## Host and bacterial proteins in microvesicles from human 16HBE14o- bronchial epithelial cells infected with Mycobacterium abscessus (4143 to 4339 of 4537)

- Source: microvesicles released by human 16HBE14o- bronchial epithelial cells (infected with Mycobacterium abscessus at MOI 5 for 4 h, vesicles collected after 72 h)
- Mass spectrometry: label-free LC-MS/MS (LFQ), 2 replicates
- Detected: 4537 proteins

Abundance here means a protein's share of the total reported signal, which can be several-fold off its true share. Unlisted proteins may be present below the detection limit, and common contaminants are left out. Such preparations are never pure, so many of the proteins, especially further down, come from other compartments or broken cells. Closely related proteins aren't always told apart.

BIRC6: 15 ppm, usual location: Golgi and endosome; STIM1: 15 ppm, found in 1 of 2, usual location: cell membrane and endoplasmic reticulum; FBXL18: 15 ppm; MAB_1662c from Mycobacteroides abscessus: 15 ppm; SPECC1L: 15 ppm, usual location: cytoplasm and cytoskeleton; PPP1R13L: 15 ppm, found in 1 of 2, usual location: cytoplasm and nucleus; LAMC1: 15 ppm, usual location: secreted and extracellular space; BOP1: 15 ppm, usual location: nucleus and nucleolus; MAB_4694c from Mycobacteroides abscessus: 15 ppm, found in 1 of 2; GOLIM4: 15 ppm, found in 1 of 2, usual location: Golgi and endosome membrane; RBM22: 15 ppm, found in 1 of 2, usual location: nucleus and cytoplasm; FUCA1: 15 ppm, usual location: lysosome; TARS2: 15 ppm, found in 1 of 2, usual location: mitochondrion; SEC24B: 15 ppm, usual location: cytoplasmic vesicle and copii-coated vesicle membrane; LACTB: 15 ppm, found in 1 of 2, usual location: mitochondrion; KIF4A: 15 ppm, usual location: nucleus and cytoplasm; STXBP1: 15 ppm, usual location: cytoplasm and cytosol; MRPL23: 15 ppm, found in 1 of 2, usual location: mitochondrion; XPOT: 15 ppm, usual location: nucleus and cytoplasm; REPS1: 15 ppm, found in 1 of 2, usual location: membrane and clathrin-coated pit.
COX17: 15 ppm, usual location: mitochondrion and cytoplasm; MRPS10: 15 ppm, found in 1 of 2, usual location: mitochondrion; MRPL28: 15 ppm, found in 1 of 2, usual location: mitochondrion; UTP18: 15 ppm, usual location: nucleus and nucleolus; MAGED2: 15 ppm; DHX38: 15 ppm, usual location: nucleus; ITGB5: 15 ppm, usual location: cell membrane; CPSF2: 15 ppm, found in 1 of 2, usual location: nucleus; C6orf120: 15 ppm, found in 1 of 2, usual location: secreted; TRIP11: 15 ppm, found in 1 of 2, usual location: Golgi and cytoplasm; UBTF: 15 ppm, found in 1 of 2, usual location: nucleus and nucleolus; RRS1: 14 ppm, found in 1 of 2, usual location: nucleus and nucleolus; TBC1D9B: 14 ppm, found in 1 of 2, usual location: membrane; CARMIL1: 14 ppm, found in 1 of 2, usual location: cytoplasm and cytoskeleton; MOCS3: 14 ppm, usual location: cytoplasm and cytosol; purF from Mycobacteroides abscessus: 14 ppm, found in 1 of 2; NT5C3A: 14 ppm, usual location: cytoplasm and endoplasmic reticulum; OSBPL11: 14 ppm, usual location: late endosome membrane and Golgi; MRPS18B: 14 ppm, found in 1 of 2, usual location: mitochondrion; CSK: 14 ppm, usual location: cytoplasm and cell membrane.
YY1/YY2: 14 ppm, found in 1 of 2, usual location: nucleus; ISCU: 14 ppm, found in 1 of 2, usual location: mitochondrion and cytoplasm; DCTN5: 14 ppm, usual location: cytoplasm and cytoskeleton; PDCD2L: 14 ppm, found in 1 of 2; OASL: 14 ppm, found in 1 of 2, usual location: nucleus and nucleolus; MRM3: 14 ppm, found in 1 of 2, usual location: mitochondrion; ROCK1: 14 ppm, usual location: cytoplasm and cytoskeleton; CPT2: 14 ppm, usual location: mitochondrion; REL: 14 ppm, usual location: nucleus; MAB_1954c from Mycobacteroides abscessus: 14 ppm, found in 1 of 2; PCM1: 14 ppm, usual location: cytoplasm and cytoskeleton; PRCP: 14 ppm, usual location: lysosome; NIFK: 14 ppm, usual location: nucleus and nucleolus; OGT: 14 ppm, usual location: nucleus and cytoplasm; CMSS1: 14 ppm, found in 1 of 2; TNFRSF10B: 14 ppm, found in 1 of 2, usual location: membrane; DHRS1: 14 ppm, found in 1 of 2, usual location: endoplasmic reticulum; MAB_2269c from Mycobacteroides abscessus: 14 ppm, found in 1 of 2; PPIL3: 14 ppm, found in 1 of 2; NOC3L: 14 ppm, found in 1 of 2, usual location: nucleus and nucleolus.
SNX24: 14 ppm, usual location: cytoplasmic vesicle membrane; MRPL16: 14 ppm, found in 1 of 2, usual location: mitochondrion; POLD1: 14 ppm, usual location: nucleus; LSG1: 13 ppm, found in 1 of 2, usual location: cytoplasm and endoplasmic reticulum; DTX3L: 13 ppm, usual location: cytoplasm and nucleus; SMAD3: 13 ppm, found in 1 of 2, usual location: cytoplasm and nucleus; LAMTOR2: 13 ppm, found in 1 of 2, usual location: late endosome membrane and lysosome; DBR1: 13 ppm, found in 1 of 2, usual location: nucleus; MAB_3661 from Mycobacteroides abscessus: 13 ppm, found in 1 of 2; UBQLN4: 13 ppm, found in 1 of 2, usual location: nucleus and cytoplasm; PTGFRN: 13 ppm, found in 1 of 2, usual location: endoplasmic reticulum and Golgi; RANBP6: 13 ppm, found in 1 of 2, usual location: cytoplasm and nucleus; POLR1D: 13 ppm, found in 1 of 2, usual location: nucleus and nucleolus; IRGQ: 13 ppm, usual location: lysosome and cytoplasmic vesicle; TRMT61A: 13 ppm, found in 1 of 2, usual location: nucleus; PLPBP: 13 ppm, found in 1 of 2; GUK1: 13 ppm, found in 1 of 2, usual location: photoreceptor inner segment and cytoplasm; AAAS: 13 ppm, found in 1 of 2, usual location: nucleus and nuclear pore complex; PPP1R3D: 13 ppm, found in 1 of 2; COL4A1: 13 ppm, usual location: secreted and extracellular space.
LYRM7: 13 ppm, found in 1 of 2, usual location: mitochondrion; VAV2: 13 ppm, found in 1 of 2; SREK1: 13 ppm, found in 1 of 2, usual location: nucleus; WRNIP1: 13 ppm, found in 1 of 2, usual location: nucleus and cytoplasm; CARS1: 13 ppm, found in 1 of 2, usual location: cytoplasm; NOC4L: 13 ppm, found in 1 of 2, usual location: nucleus and nucleolus; MRPL58: 13 ppm, found in 1 of 2, usual location: mitochondrion; HEATR1: 13 ppm, usual location: nucleus and nucleolus; NUB1: 13 ppm, found in 1 of 2, usual location: nucleus; ASS1: 13 ppm, found in 1 of 2, usual location: cytoplasm and cytosol; PDHX: 13 ppm, found in 1 of 2, usual location: mitochondrion; NUFIP2: 13 ppm, found in 1 of 2, usual location: nucleus and cytoplasm; FNDC3B: 13 ppm, found in 1 of 2, usual location: membrane; LRRC8E: 13 ppm, usual location: cell membrane and endoplasmic reticulum; DOCK7: 13 ppm, found in 1 of 2, usual location: cell projection and axon; UTP6: 13 ppm, found in 1 of 2, usual location: nucleus and nucleolus; CANT1: 13 ppm, found in 1 of 2, usual location: endoplasmic reticulum and Golgi; SYMPK: 13 ppm, usual location: cytoplasm and cytoskeleton; FADS2: 13 ppm, found in 1 of 2, usual location: endoplasmic reticulum; MAB_4215c from Mycobacteroides abscessus: 12 ppm, found in 1 of 2.
GLYR1: 12 ppm, found in 1 of 2, usual location: nucleus and chromosome; PRKAB1: 12 ppm, found in 1 of 2; MAB_1900c from Mycobacteroides abscessus: 12 ppm, found in 1 of 2; TMEM214: 12 ppm, found in 1 of 2, usual location: endoplasmic reticulum; NFKBIE: 12 ppm, found in 1 of 2, usual location: cytoplasm; MAB_1972c from Mycobacteroides abscessus: 12 ppm, found in 1 of 2; ARFGEF1: 12 ppm, usual location: cytoplasm and perinuclear region; UTP15: 12 ppm, found in 1 of 2, usual location: nucleus and nucleolus; MEPCE: 12 ppm, found in 1 of 2, usual location: nucleus; GTSE1: 12 ppm, usual location: cytoplasm and cytoskeleton; SSH3: 12 ppm, found in 1 of 2, usual location: cytoplasm and cytoskeleton; MCMBP: 12 ppm, found in 1 of 2, usual location: nucleus; CHTOP: 12 ppm, found in 1 of 2, usual location: nucleus and nucleolus; CYTH2/CYTH3/CYTH1: 12 ppm, found in 1 of 2, usual location: cell membrane and cytoplasm; recF from Mycobacteroides abscessus: 12 ppm; CMTR1: 12 ppm, found in 1 of 2, usual location: nucleus; TBL3: 12 ppm, usual location: nucleus and nucleolus; UTP4: 12 ppm, found in 1 of 2, usual location: nucleus and nucleolus; COG1: 12 ppm, found in 1 of 2, usual location: Golgi; NNT: 12 ppm, found in 1 of 2, usual location: mitochondrion.
IREB2: 12 ppm, found in 1 of 2, usual location: cytoplasm; SLC4A7: 12 ppm, usual location: basolateral cell membrane and apical cell membrane; CSRP2: 12 ppm, found in 1 of 2, usual location: nucleus; CGNL1: 12 ppm, found in 1 of 2, usual location: cell junction and tight junction; LAMB1: 12 ppm, found in 1 of 2, usual location: secreted and extracellular space; COMMD1: 12 ppm, found in 1 of 2, usual location: nucleus and cytoplasm; MAB_4877c from Mycobacteroides abscessus: 12 ppm, found in 1 of 2; APPL1: 12 ppm, found in 1 of 2, usual location: early endosome membrane and nucleus; POLR2A: 12 ppm, found in 1 of 2, usual location: nucleus and cytoplasm; PDPR: 12 ppm, found in 1 of 2, usual location: mitochondrion; MAB_3549c from Mycobacteroides abscessus: 12 ppm; MAB_1054 from Mycobacteroides abscessus: 12 ppm, found in 1 of 2; ZFR: 12 ppm, found in 1 of 2, usual location: nucleus and cytoplasm; SPRYD4: 12 ppm, found in 1 of 2; NAA35: 12 ppm, usual location: cytoplasm; MAB_4801 from Mycobacteroides abscessus: 12 ppm, found in 1 of 2; WDR36: 12 ppm, usual location: nucleus and nucleolus; TPX2: 12 ppm, found in 1 of 2, usual location: nucleus and cytoplasm; DDX20: 12 ppm, found in 1 of 2, usual location: cytoplasm and nucleus; MT-ND5: 12 ppm, found in 1 of 2, usual location: mitochondrion.
ERAL1: 12 ppm, found in 1 of 2, usual location: mitochondrion; MMAB: 12 ppm, found in 1 of 2, usual location: mitochondrion; MRPL30: 12 ppm, found in 1 of 2, usual location: mitochondrion; TACC3: 12 ppm, found in 1 of 2, usual location: cytoplasm and cytoskeleton; CHAF1B: 11 ppm, found in 1 of 2, usual location: nucleus and cytoplasm; FANCI: 11 ppm, usual location: nucleus and cytoplasm; MRPS25: 11 ppm, found in 1 of 2, usual location: mitochondrion; ALG2: 11 ppm, found in 1 of 2, usual location: endoplasmic reticulum; NEDD1: 11 ppm, found in 1 of 2, usual location: cytoplasm and cytoskeleton; MAB_3382c from Mycobacteroides abscessus: 11 ppm, found in 1 of 2; TIMM17B: 11 ppm, found in 1 of 2, usual location: mitochondrion; USP24: 11 ppm, found in 1 of 2; SMARCE1: 11 ppm, found in 1 of 2, usual location: nucleus; UBE2T: 11 ppm, found in 1 of 2, usual location: nucleus; LCLAT1: 11 ppm, found in 1 of 2, usual location: endoplasmic reticulum; ABAT: 11 ppm, found in 1 of 2, usual location: mitochondrion; RBBP5: 11 ppm, found in 1 of 2, usual location: nucleus; ZNF598: 11 ppm, found in 1 of 2, usual location: cytoplasm and cytosol; PTK2: 11 ppm, found in 1 of 2, usual location: cell junction and focal adhesion; EHHADH: 11 ppm, found in 1 of 2, usual location: peroxisome.
EED: 11 ppm, found in 1 of 2, usual location: nucleus and chromosome; UBA3: 11 ppm, found in 1 of 2; DIAPH3: 11 ppm, found in 1 of 2, usual location: cytoplasm and nucleus; MRPS15: 11 ppm, found in 1 of 2, usual location: mitochondrion; NUP107: 11 ppm, found in 1 of 2, usual location: nucleus and nuclear pore complex; DNTTIP2: 11 ppm, found in 1 of 2, usual location: nucleus and nucleolus; TRAFD1: 11 ppm; GTF3C1: 11 ppm, usual location: nucleus; QSOX2: 11 ppm, usual location: membrane and secreted; NCAPD3: 11 ppm, found in 1 of 2, usual location: nucleus; MAB_3704 from Mycobacteroides abscessus: 11 ppm; RGS10: 11 ppm, found in 1 of 2, usual location: cytoplasm and cytosol; MPC2: 11 ppm, found in 1 of 2, usual location: mitochondrion; FAM76B: 11 ppm, usual location: nucleus; SLC25A40: 11 ppm, found in 1 of 2, usual location: mitochondrion; MMS19: 11 ppm, found in 1 of 2, usual location: nucleus and cytoplasm; CDC27: 11 ppm, found in 1 of 2, usual location: nucleus and cytoplasm; SLTM: 11 ppm, found in 1 of 2, usual location: nucleus; TSPAN13: 11 ppm, found in 1 of 2, usual location: membrane; HEBP2: 11 ppm, found in 1 of 2, usual location: cytoplasm and mitochondrion.
TP53BP1: 11 ppm, usual location: nucleus and chromosome; ARMC1: 11 ppm, found in 1 of 2, usual location: cytoplasm and mitochondrion; CHMP7: 11 ppm, found in 1 of 2, usual location: cytoplasm and nucleus; MRPS31: 11 ppm, found in 1 of 2, usual location: mitochondrion; FASTKD2: 11 ppm, found in 1 of 2, usual location: mitochondrion; UPK1B: 11 ppm, found in 1 of 2, usual location: membrane; USP48: 11 ppm, found in 1 of 2, usual location: cytoplasm and nucleus; PRIM2: 11 ppm, found in 1 of 2; SLC43A3: 11 ppm, found in 1 of 2, usual location: basolateral cell membrane; NOP9: 11 ppm, found in 1 of 2; NELFA: 11 ppm, found in 1 of 2, usual location: nucleus; ZC3H7A: 11 ppm, usual location: nucleus; ACOX3: 11 ppm, found in 1 of 2, usual location: peroxisome; MAB_4162c from Mycobacteroides abscessus: 10 ppm, found in 1 of 2; CDC73: 10 ppm, found in 1 of 2, usual location: nucleus; VPS37B: 10 ppm, found in 1 of 2, usual location: late endosome membrane; AK6: 10 ppm, found in 1 of 2, usual location: cytoplasm and nucleus.